## SERPINB9, Serpin family B member 9, Canis lupus

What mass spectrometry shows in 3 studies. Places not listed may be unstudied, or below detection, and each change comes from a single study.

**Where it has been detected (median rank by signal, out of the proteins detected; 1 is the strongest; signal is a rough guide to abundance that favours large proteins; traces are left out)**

* endothelial colony-forming cells [no. 630 of 7200 (1 study)]
* mammary tumor [no. 470 of 2000 (1 study)]

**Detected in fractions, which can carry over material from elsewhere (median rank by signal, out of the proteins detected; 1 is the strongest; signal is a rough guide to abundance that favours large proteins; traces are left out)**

* duodenum, mucus [no. 920 of 3300 (1 study)]
* jejunum, mucus [no. 1000 of 3500 (1 study)]